# TG 15:0_16:0_18:2

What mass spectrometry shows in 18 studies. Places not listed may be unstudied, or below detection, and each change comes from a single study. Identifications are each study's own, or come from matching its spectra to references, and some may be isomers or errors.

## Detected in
* blood plasma (Homo sapiens)	2 studies
* blood plasma (Mus musculus)	2 studies
* basal ganglia (Mus musculus)	2 studies
* cerebellum (Mus musculus)	2 studies
* cerebral cortex (Mus musculus)	2 studies
* hippocampus (Mus musculus)	2 studies
* hypothalamus (Mus musculus)	2 studies
* medulla (Mus musculus)	2 studies
* midbrain (Mus musculus)	2 studies
* olfactory bulb (Mus musculus)	2 studies
* pons (Mus musculus)	2 studies
* thalamus (Mus musculus)	2 studies
* liver (Mus musculus)	2 studies
* skeletal muscle (Danio rerio)	1 study
* whole body (Haemonchus contortus)	1 study
* bone (Homo sapiens)	1 study
* blood (Homo sapiens)	1 study
* dorsolateral prefrontal cortex (Homo sapiens)	1 study
* white adipose tissue (Homo sapiens)	1 study
* adrenal gland (Mus musculus)	1 study
* brown adipose tissue (Mus musculus)	1 study
* adipose tissue (Mus musculus)	1 study
* inguinal adipose tissue (Mus musculus)	1 study
* perigonadal adipose tissue (Mus musculus)	1 study
* perigonadal white adipose tissue (Mus musculus)	1 study
* brain (Mus musculus)	1 study

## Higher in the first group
* diabetic kidney disease vs healthy control, in blood plasma of adult human donors: 1.8x (n=15)

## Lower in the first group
* whole-body Gclc knockout vs wild type, both tamoxifen-treated, in serum of adult mice: 11x (n=4)